At3g03340 (LUC7 related protein) in Arabidopsis thaliana

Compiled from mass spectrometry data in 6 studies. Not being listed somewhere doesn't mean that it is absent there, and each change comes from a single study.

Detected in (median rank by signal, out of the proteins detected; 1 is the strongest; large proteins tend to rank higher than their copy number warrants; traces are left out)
  root; rank 2600 of 7100 (2 studies, 2200 to 3000)
  leaf; rank 2100 of 4300 (1 study)

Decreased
  72 h white light vs 0 h (etiolated), in whole seedlings of Arabidopsis thaliana Col-0 grown 3 days in the dark: 2.5-fold (n=3)
  96 h white light vs 0 h (etiolated), in whole seedlings of Arabidopsis thaliana Col-0 grown 3 days in the dark: 2.9-fold (n=3)

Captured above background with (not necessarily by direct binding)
  ACINUS-TurboID vs TurboID-YFP control, in streptavidin pull-downs from 10-day-old Arabidopsis thaliana seedlings: 19-fold (n=3)
  PININ-TurboID vs TurboID-YFP control, in streptavidin pull-downs from 10-day-old Arabidopsis thaliana seedlings: 7.9-fold (n=3)
  SR45-TurboID vs TurboID-YFP control, in streptavidin pull-downs from 10-day-old Arabidopsis thaliana seedlings: 4.2-fold (n=3)
  ACINUS ΔRSB-TurboID pull-down vs YFP-TurboID control, in streptavidin pull-downs from biotin-treated Arabidopsis thaliana seedlings expressing TurboID fusions: 2.4-fold (n=3)
  RSB-TurboID pull-down vs YFP-TurboID control, in streptavidin pull-downs from biotin-treated Arabidopsis thaliana seedlings expressing TurboID fusions: 19-fold (n=3)